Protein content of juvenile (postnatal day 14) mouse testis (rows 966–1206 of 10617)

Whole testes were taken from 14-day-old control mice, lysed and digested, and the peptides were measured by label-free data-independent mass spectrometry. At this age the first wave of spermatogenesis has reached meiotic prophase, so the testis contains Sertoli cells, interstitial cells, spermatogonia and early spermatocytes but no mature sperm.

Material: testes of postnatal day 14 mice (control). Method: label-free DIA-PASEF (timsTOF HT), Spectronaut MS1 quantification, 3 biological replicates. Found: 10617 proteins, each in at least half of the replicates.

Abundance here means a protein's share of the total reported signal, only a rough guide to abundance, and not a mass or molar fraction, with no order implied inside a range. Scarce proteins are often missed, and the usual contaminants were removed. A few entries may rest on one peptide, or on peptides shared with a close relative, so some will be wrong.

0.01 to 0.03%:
  1700013H16Rik (RIKEN cDNA 1700013H16 gene) [Q9DAC5]
  2210010C04Rik (RIKEN cDNA 2210010C04 gene) [Q9CPN9]
  Abcb10 (ATP-binding cassette sub-family B member 10, mitochondrial) [Q9JI39]
  Abhd10 (Palmitoyl-protein thioesterase ABHD10, mitochondrial) [Q6PE15]
  Acad8 (Isobutyryl-CoA dehydrogenase, mitochondrial) [Q9D7B6]
  Acadm (Medium-chain specific acyl-CoA dehydrogenase, mitochondrial) [P45952]
  Aco1 (Cytoplasmic aconitate hydratase) [P28271]
  Acp6 (Lysophosphatidic acid phosphatase type 6) [Q8BP40]
  Actg1 (Actin, cytoplasmic 2) [P63260]
  Actr1a (Alpha-centractin) [P61164]
  Actr2 (Actin-related protein 2) [P61161]
  Adh1 (Alcohol dehydrogenase 1) [P00329]
  Adrm1 (Proteasomal ubiquitin receptor ADRM1) [Q9JKV1]
  Adss2 (Adenylosuccinate synthetase isozyme 2) [P46664]
  Agl (Glycogen debranching enzyme) [F8VPN4]
  Ahcyl1 (S-adenosylhomocysteine hydrolase-like protein 1) [Q80SW1]
  Ak2 (Adenylate kinase 2, mitochondrial) [Q9WTP6]
  Akap8 (A-kinase anchor protein 8) [Q9DBR0]
  Aldh1b1 (Aldehyde dehydrogenase X, mitochondrial) [Q9CZS1]
  Ap1m1 (AP-1 complex subunit mu-1) [P35585]
  Apoe (Apolipoprotein E) [P08226]
  Arcn1 (Coatomer subunit delta) [Q5XJY5]
  Arhgap1 (Rho GTPase-activating protein 1) [Q5FWK3]
  Arl8a (ADP-ribosylation factor-like protein 8A) [Q8VEH3]
  Arpc2 (Actin-related protein 2/3 complex subunit 2) [Q9CVB6]
  Asrgl1 (Isoaspartyl peptidase/L-asparaginase) [Q8C0M9]
  Atg2b (Autophagy-related protein 2 homolog B) [Q80XK6]
  Atp1a2 (Sodium/potassium-transporting ATPase subunit alpha-2) [Q6PIE5]
  Atp5f1c (ATP synthase F(1) complex subunit gamma, mitochondrial) [Q91VR2]
  Atp5mg (ATP synthase F(0) complex subunit g, mitochondrial) [Q9CPQ8]
  Atp6v1a (V-type proton ATPase catalytic subunit A) [P50516]
  Atp6v1b2 (V-type proton ATPase subunit B, brain isoform) [P62814]
  B4galt1 (Beta-1,4-galactosyltransferase 1) [P15535]
  Birc6 (Dual E2 ubiquitin-conjugating enzyme/E3 ubiquitin-protein ligase BIRC6) [O88738]
  Btf3 (Transcription factor BTF3) [Q64152]
  C1qbp (Complement component 1 Q subcomponent-binding protein, mitochondrial) [Q8R5L1]
  Ca3 (Carbonic anhydrase 3) [P16015]
  Cab39 (Calcium-binding protein 39) [Q06138]
  Cadm1 (Cell adhesion molecule 1) [Q8R5M8]
  Capza2 (F-actin-capping protein subunit alpha-2) [P47754]
  Cbr1 (Carbonyl reductase [NADPH] 1) [P48758]
  Cd2ap (CD2-associated protein) [Q9JLQ0]
  Cdc45 (Cell division control protein 45 homolog) [Q9Z1X9]
  Cdk5 (Cyclin-dependent kinase 5) [P49615]
  Ckap5 (Cytoskeleton-associated protein 5) [A0A0R4J0K2]
  Comt (Catechol O-methyltransferase) [O88587]
  Copa (Coatomer subunit alpha) [Q8CIE6]
  Cops4 (COP9 signalosome complex subunit 4) [O88544]
  Cops8 (COP9 signalosome complex subunit 8) [Q8VBV7]
  Coro1c (Coronin-1C) [Q9WUM4]
  Cp (Ceruloplasmin) [Q61147]
  Cryz (Quinone oxidoreductase) [P47199]
  Csnk2a1 (Casein kinase II subunit alpha) [Q60737]
  Cstb (Cystatin-B) [Q62426]
  Ctps1 (CTP synthase 1) [P70698]
  Ctsb (Cathepsin B) [P10605]
  Cttn (Src substrate cortactin) [Q60598]
  Cul1 (Cullin-1) [Q9WTX6]
  Cyb5r3 (NADH-cytochrome b5 reductase 3) [Q9DCN2]
  Dctn2 (Dynactin subunit 2) [Q99KJ8]
  Ddost (Dolichyl-diphosphooligosaccharide--protein glycosyltransferase 48 kDa subunit) [O54734]
  Dgkd (Diacylglycerol kinase delta) [E9PUQ8]
  Dglucy (D-glutamate cyclase, mitochondrial) [Q8BH86]
  Dhx15 (ATP-dependent RNA helicase DHX15) [O35286]
  Dmrt1 (Doublesex- and mab-3-related transcription factor 1) [Q9QZ59]
  Dnah7b (Dynein, axonemal, heavy chain 7B) [A0A571BD48]
  Dnajc8 (DnaJ homolog subfamily C member 8) [Q6NZB0]
  Dpep3 (Dipeptidase 3) [Q9DA79]
  Dynlt1 (Dynein light chain Tctex-type 1) [P51807]
  Efemp1 (EGF-containing fibulin-like extracellular matrix protein 1) [Q8BPB5]
  Eif2s3y (Eukaryotic translation initiation factor 2 subunit 3, Y-linked) [Q9Z0N2]
  Eif3i (Eukaryotic translation initiation factor 3 subunit I) [Q9QZD9]
  Eif3k (Eukaryotic translation initiation factor 3 subunit K) [Q9DBZ5]
  Eif6 (Eukaryotic translation initiation factor 6) [O55135]
  Erbb2 (Receptor tyrosine-protein kinase erbB-2) [P70424]
  Fabp4 (Fatty acid-binding protein, adipocyte) [P04117]
  Faf2 (FAS-associated factor 2) [Q3TDN2]
  Fam114a2 (Protein FAM114A2) [Q8VE88]
  Fam120c (Constitutive coactivator of PPAR-gamma-like protein 2) [Q8C3F2]
  Fam169a (Soluble lamin-associated protein of 75 kDa) [Q5XG69]
  Fam98b (Protein FAM98B) [Q80VD1]
  Fgb (Fibrinogen beta chain) [Q8K0E8]
  Fgg (Fibrinogen gamma chain) [Q8VCM7]
  Fkbp9 (Peptidyl-prolyl cis-trans isomerase FKBP9) [Q9Z247]
  Fmnl2 (Formin-like protein 2) [A2APV2]
  Fth1 (Ferritin heavy chain) [P09528]
  Fubp1 (Far upstream element-binding protein 1) [A0A0G2JGW9]
  G3bp2 (Ras GTPase-activating protein-binding protein 2) [P97379]
  Gars1 (Glycine--tRNA ligase) [Q9CZD3]
  Gart (Trifunctional purine biosynthetic protein adenosine-3) [Q64737]
  Gca (Grancalcin) [Q8VC88]
  Gemin5 (Gem-associated protein 5) [Q8BX17]
  Glg1 (Golgi apparatus protein 1) [Q61543]
  Glul (Glutamine synthetase) [P15105]
  Gnai2 (Guanine nucleotide-binding protein G(i) subunit alpha-2) [P08752]
  Gnai3 (Guanine nucleotide-binding protein G(i) subunit alpha-3) [Q9DC51]
  Gne (Bifunctional UDP-N-acetylglucosamine 2-epimerase/N-acetylmannosamine kinase) [Q91WG8]
  Gspt1 (Eukaryotic peptide chain release factor GTP-binding subunit ERF3A) [Q8R050]
  Gstk1 (Glutathione S-transferase kappa 1) [Q9DCM2]
  H1-2 (Histone H1.2) [P15864]
  H3-5 (Histone H3.3C) [P02301]
  Hars1 (Histidine--tRNA ligase, cytoplasmic) [Q61035]
  Hat1 (Histone acetyltransferase type B catalytic subunit) [Q8BY71]
  Hdac5 (Histone deacetylase) [Q3UJF1]
  Hlcs (Biotin--protein ligase) [A0A2I3BPG4]
  Hnrnph3 (Heterogeneous nuclear ribonucleoprotein H3) [D3YWT1]
  Hnrnpll (Heterogeneous nuclear ribonucleoprotein L-like) [Q921F4]
  Hnrnpul1 (Heterogeneous nuclear ribonucleoprotein U-like protein 1) [Q8VDM6]
  Hpcal1 (Hippocalcin-like protein 1) [P62748]
  Iars2 (Isoleucine--tRNA ligase, mitochondrial) [Q8BIJ6]
  Idi1 (Isopentenyl-diphosphate Delta-isomerase 1) [P58044]
  Iqgap2 (Ras GTPase-activating-like protein IQGAP2) [Q3UQ44]
  Itgb3 (Integrin beta-3) [O54890]
  Jpt1 (Jupiter microtubule associated homolog 1) [P97825]
  Kif5b (Kinesin-1 heavy chain) [Q61768]
  Lama2 (Laminin subunit alpha-2) [Q60675]
  Lamp1 (Lysosome-associated membrane glycoprotein 1) [P11438]
  Lman2 (Vesicular integral-membrane protein VIP36) [Q9DBH5]
  Lrrc59 (Leucine-rich repeat-containing protein 59) [Q922Q8]
  LRWD1 (Leucine-rich repeat and WD repeat-containing protein 1) [Q8BUI3]
  Lsm6 (U6 snRNA-associated Sm-like protein LSm6) [P62313]
  Lsm8 (U6 snRNA-associated Sm-like protein LSm8) [Q6ZWM4]
  Luzp1 (Leucine zipper protein 1) [Q8R4U7]
  Lypla1 (Acyl-protein thioesterase 1) [P97823]
  Map1b (Microtubule-associated protein 1B) [P14873]
  Mapk1 (Mitogen-activated protein kinase 1) [P63085]
  Mlec (Malectin) [Q6ZQI3]
  Mme (Neprilysin) [Q61391]
  Morc1 (MORC family CW-type zinc finger protein 1) [Q9WVL5]
  Mrpl13 (Large ribosomal subunit protein uL13m) [Q9D1P0]
  Mtap (S-methyl-5'-thioadenosine phosphorylase) [Q9CQ65]
  Mydgf (Myeloid-derived growth factor) [Q9CPT4]
  Myl9 (Myosin regulatory light polypeptide 9) [Q9CQ19]
  Naa15 (N-alpha-acetyltransferase 15, NatA auxiliary subunit) [G3X8Y3]
  Nampt (Nicotinamide phosphoribosyltransferase) [Q99KQ4]
  Ncbp3 (Nuclear cap-binding protein subunit 3) [Q8BZR9]
  Nipsnap2 (Glioblastoma amplified sequence) [Q7TMG8]
  Nmt2 (Glycylpeptide N-tetradecanoyltransferase 2) [O70311]
  Npepps (Puromycin-sensitive aminopeptidase) [Q11011]
  Nrbp1 (Nuclear receptor-binding protein) [Q99J45]
  Nt5c (5'(3')-deoxyribonucleotidase, cytosolic type) [Q9JM14]
  Nucb1 (Nucleobindin-1) [Q02819]
  Numa1 (Nuclear mitotic apparatus protein 1) [E9Q7G0]
  Nup214 (Nuclear pore complex protein Nup214) [Q80U93]
  Oxsr1 (Serine/threonine-protein kinase OSR1) [Q6P9R2]
  Pakap (Paralemmin A kinase anchor protein) [F7AA26]
  Pals1 (Protein PALS1) [Q9JLB2]
  Parp4 (Protein mono-ADP-ribosyltransferase PARP4) [E9PYK3]
  Pdcd5 (Programmed cell death protein 5) [P56812]
  Pdia5 (Protein disulfide-isomerase A5) [Q921X9]
  Pgls (6-phosphogluconolactonase) [Q9CQ60]
  Phf13 (PHD finger protein 13) [Q8K2W6]
  Phf5a (PHD finger-like domain-containing protein 5A) [P83870]
  Phpt1 (14 kDa phosphohistidine phosphatase) [Q9DAK9]
  Pik3c2a (Phosphatidylinositol 4-phosphate 3-kinase C2 domain-containing subunit alpha) [Q61194]
  Pin1 (Peptidyl-prolyl cis-trans isomerase NIMA-interacting 1) [Q9QUR7]
  Piwil2 (Piwi-like protein 2) [Q8CDG1]
  Plbd2 (Putative phospholipase B-like 2) [Q3TCN2]
  Polr2a (DNA-directed RNA polymerase II subunit RPB1) [P08775]
  Ppic (Peptidyl-prolyl cis-trans isomerase C) [P30412]
  Ppm1g (Protein phosphatase 1G) [Q61074]
  Ppp4c (Serine/threonine-protein phosphatase 4 catalytic subunit) [P97470]
  Prkaca (cAMP-dependent protein kinase catalytic subunit alpha) [P05132]
  Psip1 (PC4 and SFRS1-interacting protein) [Q99JF8]
  Psmc3 (26S proteasome regulatory subunit 6A) [O88685]
  Psmc5 (26S proteasome regulatory subunit 8) [P62196]
  Psmc6 (26S proteasome regulatory subunit 10B) [P62334]
  Psmd13 (26S proteasome non-ATPase regulatory subunit 13) [Q9WVJ2]
  Psmd4 (26S proteasome non-ATPase regulatory subunit 4) [O35226]
  Psmd7 (26S proteasome non-ATPase regulatory subunit 7) [P26516]
  Ptgr2 (Prostaglandin reductase 2) [Q8VDQ1]
  Ptgr3 (Prostaglandin reductase-3) [Q8BGC4]
  Ptpn6 (Tyrosine-protein phosphatase non-receptor type 6) [P29351]
  Pura (Transcriptional activator protein Pur-alpha) [P42669]
  Pwwp3b (PWWP domain-containing DNA repair factor 3B) [Q4VA55]
  Pygb (Glycogen phosphorylase, brain form) [Q8CI94]
  Q91V76 (Ester hydrolase C11orf54 homolog)
  Rab14 (Ras-related protein Rab-14) [Q91V41]
  Rab18 (Ras-related protein Rab-18) [P35293]
  Rab3il1 (Guanine nucleotide exchange factor for Rab-3A) [Q8VDV3]
  Rab8a (Ras-related protein Rab-8A) [P55258]
  Rac1 (Ras-related C3 botulinum toxin substrate 1) [P63001]
  Rad23b (UV excision repair protein RAD23 homolog B) [P54728]
  Ralb (Ras-related protein Ral-B) [Q9JIW9]
  Raly (RNA-binding protein Raly) [Q64012]
  Rcc2 (Protein RCC2) [Q8BK67]
  Rnaset2a/Rnaset2b (Ribonuclease T2-A) [C0HKG5]
  Rnf213 (E3 ubiquitin-protein ligase RNF213) [E9Q555]
  Rpn2 (Dolichyl-diphosphooligosaccharide--protein glycosyltransferase subunit 2) [Q9DBG6]
  RTRAF (RNA transcription, translation and transport factor protein) [Q9CQE8]
  Sar1a (GTP-binding protein SAR1a) [Q99JZ4]
  Sbf2 (Myotubularin-related protein 13) [E9PXF8]
  Scrn1 (Secernin-1) [Q9CZC8]
  Scrn3 (Secernin-3) [Q3TMH2]
  Sdf2l1 (Stromal cell-derived factor 2-like protein 1) [Q9ESP1]
  Sdha (Succinate dehydrogenase [ubiquinone] flavoprotein subunit, mitochondrial) [Q8K2B3]
  Selenbp1 (Methanethiol oxidase) [P17563]
  Sephs1 (Selenide, water dikinase 1) [Q8BH69]
  Septin9 (Septin-9) [Q80UG5]
  Serpina1d (Alpha-1-antitrypsin 1-4) [Q00897]
  Sf3a1 (Splicing factor 3A subunit 1) [Q8K4Z5]
  Sfxn3 (Sideroflexin-3) [Q91V61]
  Sh3gl3 (Endophilin-A3) [Q62421]
  Shtn1 (Shootin-1) [Q8K2Q9]
  Siglec5 (Sialic acid-binding Ig-like lectin 5) [Q920G3]
  Simc1 (SUMO-interacting motif-containing protein 1) [E9Q6E9]
  Skic2 (Superkiller complex protein 2) [Q6NZR5]
  Slc25a31 (ADP/ATP translocase 4) [Q3V132]
  Snrpf (Small nuclear ribonucleoprotein F) [P62307]
  Sorcs2 (VPS10 domain-containing receptor SorCS2) [Q9EPR5]
  Srp14 (Signal recognition particle 14 kDa protein) [P16254]
  Steap3 (Metalloreductase STEAP3) [Q8CI59]
  Strap (Serine-threonine kinase receptor-associated protein) [Q9Z1Z2]
  Sugt1 (Protein SGT1 homolog) [Q9CX34]
  Tbcb (Tubulin-folding cofactor B) [Q9D1E6]
  Thada (tRNA (32-2'-O)-methyltransferase regulator THADA) [A8C756]
  Tln1 (Talin-1) [P26039]
  Top1 (DNA topoisomerase 1) [Q04750]
  Topbp1 (DNA topoisomerase 2-binding protein 1) [Q6ZQF0]
  Tpd52 (Tumor protein D52) [E9PUA7]
  Trappc8 (Trafficking protein particle complex 8) [A0A286YCX6]
  Tsnax (Translin-associated protein X) [Q9QZE7]
  U2surp (U2 snRNP-associated SURP motif-containing protein) [Q6NV83]
  Ubfd1 (Ubiquitin domain-containing protein UBFD1) [Q78JW9]
  Ubqln2 (Ubiquilin-2) [Q9QZM0]
  Uggt1 (UDP-glucose:glycoprotein glucosyltransferase 1) [Q6P5E4]
  Uhrf1 (E3 ubiquitin-protein ligase UHRF1) [Q8VDF2]
  Uqcrc1 (Cytochrome b-c1 complex subunit 1, mitochondrial) [Q9CZ13]
  Uqcrc2 (Cytochrome b-c1 complex subunit 2, mitochondrial) [Q9DB77]
  Usp7 (Ubiquitin carboxyl-terminal hydrolase 7) [F8VPX1]
  Vapb (Vesicle-associated membrane protein-associated protein B) [Q9QY76]
  Vcam1 (Vascular cell adhesion protein 1) [Q3UPN1]
  Vdac2 (Non-selective voltage-gated ion channel VDAC2) [Q60930]
  Vps11 (Vacuolar protein sorting-associated protein 11 homolog) [Q91W86]
  Washc2 (WASH complex subunit 2) [Q6PGL7]
  Wdr5 (WD repeat-containing protein 5) [P61965]
  Ybx1 (Y-box-binding protein 1) [P62960]
  Ybx3 (Y-box-binding protein 3) [Q9JKB3]
  Zc3h18 (Zinc finger CCCH domain-containing protein 18) [G3X8T2]
  Zgpat (Zinc finger CCCH-type with G patch domain-containing protein) [Q8VDM1]
  Zyx (Zyxin) [Q62523]